**Haloacid dehalogenase-like hydrolase domain containing 1A (PUDP), Bos taurus**

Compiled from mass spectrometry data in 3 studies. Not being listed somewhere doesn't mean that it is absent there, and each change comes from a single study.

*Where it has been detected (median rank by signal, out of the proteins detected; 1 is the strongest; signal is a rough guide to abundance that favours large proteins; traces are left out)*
* submandibular gland: #1600 of 3100 (1 study)
* MDBK cells: #1700 of 3100 (1 study)
* MDBK cells (Bos taurus with Caprine alphaherpesvirus 1): #1700 of 3100 (1 study)
* kidney: #2700 of 5200 (1 study)